== npd-2 2-nitropropane dioxygenase family oxidoreductase, Neurospora crassa ==

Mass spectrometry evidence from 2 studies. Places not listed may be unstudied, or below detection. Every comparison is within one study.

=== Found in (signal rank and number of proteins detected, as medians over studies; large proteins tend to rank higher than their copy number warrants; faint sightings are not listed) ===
  conidia: no. 1400 of 3600 (1 study)
  mycelium: no. 1500 of 3600 (1 study)
  cultured cells: no. 1500 of 3600 (1 study)